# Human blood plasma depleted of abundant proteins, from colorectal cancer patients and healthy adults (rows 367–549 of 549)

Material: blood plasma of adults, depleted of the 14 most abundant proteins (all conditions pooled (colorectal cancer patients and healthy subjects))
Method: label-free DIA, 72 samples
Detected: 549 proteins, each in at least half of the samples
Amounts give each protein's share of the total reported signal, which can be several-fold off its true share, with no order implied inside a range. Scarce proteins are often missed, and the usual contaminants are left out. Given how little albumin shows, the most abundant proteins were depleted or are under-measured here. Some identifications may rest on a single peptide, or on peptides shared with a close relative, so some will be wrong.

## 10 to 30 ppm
ADA2, Adenosine deaminase 2
CBLN4, Cerebellin-4
CD109, CD109 antigen
CDH2, Cadherin-2
CTSZ, Cathepsin Z
IDE, Insulin-degrading enzyme
IGFBP7, Insulin-like growth factor-binding protein 7
IGHV1-3, Immunoglobulin heavy variable 1-3
IGKV1D-33, Immunoglobulin kappa variable 1D-33
IGLV3-21, Immunoglobulin lambda variable 3-21
ISLR, Immunoglobulin superfamily containing leucine-rich repeat protein
LAMP1, Lysosome-associated membrane glycoprotein 1
MEGF8, Multiple epidermal growth factor-like domains protein 8
MMP9, Matrix metalloproteinase-9
MMRN1, Multimerin-1
MSN, Moesin
NBL1, Neuroblastoma suppressor of tumorigenicity 1
NEO1, Neogenin
NPC2, NPC intracellular cholesterol transporter 2
OGN, Mimecan
OIT3, Oncoprotein-induced transcript 3 protein
PTPRF, Receptor-type tyrosine-protein phosphatase F
TUT4, Terminal uridylyltransferase 4
TXN, Thioredoxin
YWHAZ, 14-3-3 protein zeta/delta

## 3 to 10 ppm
ACE, Angiotensin-converting enzyme
ACTN1, Alpha-actinin-1
ADAMDEC1, ADAM DEC1
ADAMTSL2, ADAMTS-like protein 2
ADGRG6, Adhesion G-protein coupled receptor G6
AMY2A, Pancreatic alpha-amylase
ANGPTL6, Angiopoietin-related protein 6
ARHGDIB, Rho GDP-dissociation inhibitor 2
ASGR2, Asialoglycoprotein receptor 2
B4GALT1, Beta-1,4-galactosyltransferase 1
CAMP, Cathelicidin antimicrobial peptide
CAVIN2, Caveolae-associated protein 2
CCL14, C-C motif chemokine 14
CD248, Endosialin
CD59, CD59 glycoprotein
CHGA, Chromogranin-A
CHI3L1, Chitinase-3-like protein 1
CKM, Creatine kinase M-type
CLIC1, Chloride intracellular channel protein 1
COG4, Conserved oligomeric Golgi complex subunit 4
COL1A1, Collagen alpha-1(I) chain
COL6A1, Collagen alpha-1(VI) chain
CORO1A, Coronin-1A
CPQ, Carboxypeptidase Q
CST6, Cystatin-M
CTSC, Dipeptidyl peptidase 1
CTSG, Cathepsin G
DAG1, Dystroglycan 1
DPEP2, Dipeptidase 2
DSP, Desmoplakin
EGFR, Epidermal growth factor receptor
ENO1, Alpha-enolase
EPHA1, Ephrin type-A receptor 1
ERAP1, Endoplasmic reticulum aminopeptidase 1
ERAP2, Endoplasmic reticulum aminopeptidase 2
EXTL2, Exostosin-like 2
FAH, Fumarylacetoacetase
FBN1, Fibrillin-1
FCN1, Ficolin-1
FERMT3, Fermitin family homolog 3
FGL1, Fibrinogen-like protein 1
FSTL1, Follistatin-related protein 1
FUCA1, Tissue alpha-L-fucosidase
GP6, Platelet glycoprotein VI
GRN, Progranulin
GSS, Glutathione synthetase
GSTP1, Glutathione S-transferase P
GUCA2A, Guanylin
H2AC4/H2AC11/H2AC7/…, Histone H2A type 1-B/E
H6PD, GDH/6PGL endoplasmic bifunctional protein
HEG1, Protein HEG homolog 1
HSPA8/HSPA1L, Heat shock cognate 71 kDa protein
IGF2R, Cation-independent mannose-6-phosphate receptor
IGHV1-18, Immunoglobulin heavy variable 1-18
IGHV3-64D, Immunoglobulin heavy variable 3-64D
IGKV1-27/IGKV1-8, Immunoglobulin kappa variable 1-27
IGKV1-8, Immunoglobulin kappa variable 1-8
IGLV1-51, Immunoglobulin lambda variable 1-51
IL6ST, Interleukin-6 receptor subunit beta
ITGB1, Integrin beta-1
JUP, Junction plakoglobin
KIT, Mast/stem cell growth factor receptor Kit
LAMB1, Laminin subunit beta-1
LTA4H, Leukotriene A-4 hydrolase
LTBP1, Latent-transforming growth factor beta-binding protein 1
MAN2A1, Alpha-mannosidase 2
MCOLN3, Mucolipin-3
MORC1, MORC family CW-type zinc finger protein 1
MRC1, Macrophage mannose receptor 1
NCAM2, Neural cell adhesion molecule 2
NID1, Nidogen-1
NOP16
NOTCH1, Neurogenic locus notch homolog protein 1
NOTCH2, Neurogenic locus notch homolog protein 2
NRP2, Neuropilin-2
PDGFRB, Platelet-derived growth factor receptor beta
PDIA3, Protein disulfide-isomerase A3
PEBP1, Phosphatidylethanolamine-binding protein 1
PER2, Period circadian protein homolog 2
PF4V1, Platelet factor 4 variant
PGD, 6-phosphogluconate dehydrogenase, decarboxylating
PGK1, Phosphoglycerate kinase 1
PGLYRP1, Peptidoglycan recognition protein 1
PNP, Purine nucleoside phosphorylase
POSTN, Periostin
PRDX1, Peroxiredoxin-1
PRDX6, Peroxiredoxin-6
RNASE2, Non-secretory ribonuclease
ROBO4, Roundabout homolog 4
RTN4RL2, Reticulon-4 receptor-like 2
S100A4, Protein S100-A4
S100A6, Protein S100-A6
SAA2, Serum amyloid A-2 protein
SELENBP1, Methanethiol oxidase
SEMA4B, Semaphorin-4B
SFTPB, Pulmonary surfactant-associated protein B
SH3BGRL3, SH3 domain-binding glutamic acid-rich-like protein 3
SLC3A2, Amino acid transporter heavy chain SLC3A2
SOD1, Superoxide dismutase [Cu-Zn]
SOD2, Superoxide dismutase [Mn], mitochondrial
SPP1, Osteopontin
SYCE1, Synaptonemal complex central element protein 1
TALDO1, Transaldolase
TECTA, Alpha-tectorin
TKT, Transketolase
TMSB4X, Thymosin beta-4
TPI1, Triosephosphate isomerase
TPM4, Tropomyosin alpha-4 chain
VCL, Vinculin
ZYX, Zyxin

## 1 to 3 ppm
ACTR2, Actin-related protein 2
APP, Amyloid-beta precursor protein
BASP1, Brain acid soluble protein 1
BPGM, Bisphosphoglycerate mutase
CES1, Liver carboxylesterase 1
CES1P1, Putative inactive carboxylesterase 4
CILP2, Cartilage intermediate layer protein 2
CTSF, Cathepsin F
CTSH, Pro-cathepsin H
H2BC12/H2BC11/H2BC17/…, Histone H2B type 1-K
HEG1
IGHD, Immunoglobulin heavy constant delta
IGHV5-51, Immunoglobulin heavy variable 5-51
IGLV3-10, Immunoglobulin lambda variable 3-10
IHH, Indian hedgehog protein
ITGA2B, Integrin alpha-IIb
ITGB3, Integrin beta-3
LAMA2, Laminin subunit alpha-2
LILRA2, Leukocyte immunoglobulin-like receptor subfamily A member 2
LIPC, Hepatic triacylglycerol lipase
MDH1, Malate dehydrogenase, cytoplasmic
MIF, Macrophage migration inhibitory factor
OSCAR, Osteoclast-associated immunoglobulin-like receptor
OSMR, Oncostatin-M-specific receptor subunit beta
P4HB, Protein disulfide-isomerase
PIK3IP1, Phosphoinositide-3-kinase-interacting protein 1
PLXNB1, Plexin-B1
PSMB6, Proteasome subunit beta type-6
RELN, Reelin
RTN4, Reticulon-4
TIE1, Tyrosine-protein kinase receptor Tie-1
TIMP2, Metalloproteinase inhibitor 2
TREML1, Trem-like transcript 1 protein
TUBB/TUBB4B/TUBB3/…, Tubulin beta chain
TUBB1, Tubulin beta-1 chain

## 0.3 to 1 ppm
ALAD, Delta-aminolevulinic acid dehydratase
CA6, Carbonic anhydrase 6
CAP1, Adenylyl cyclase-associated protein 1
CENPE, Centromere-associated protein E
EXT1, Exostosin-1
FGL2, Fibroleukin
HEXB, Beta-hexosaminidase subunit beta
PARK7, Parkinson disease protein 7
PEAR1, Platelet endothelial aggregation receptor 1
PSMA5, Proteasome subunit alpha type-5
RECK, Reversion-inducing cysteine-rich protein with Kazal motifs
RNH1, Ribonuclease inhibitor
YWHAG, 14-3-3 protein gamma